## PBANKA_1023000 – myosin-specific chaperone UNC, putative in Plasmodium berghei

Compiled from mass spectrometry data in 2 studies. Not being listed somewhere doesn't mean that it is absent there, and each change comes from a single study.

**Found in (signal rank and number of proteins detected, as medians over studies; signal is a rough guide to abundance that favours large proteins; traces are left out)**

* zygotes: #660 of 1200 (1 study)

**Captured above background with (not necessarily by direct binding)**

* mCherry-PP1c pull-down vs wild-type control pull-down — anti-RFP pull-downs from Plasmodium berghei ANKA gametocytes — 4x (n=5)
* mCherry-PP1c pull-down vs wild-type control pull-down — anti-RFP pull-downs from Plasmodium berghei ANKA schizonts — 2.1x (n=5)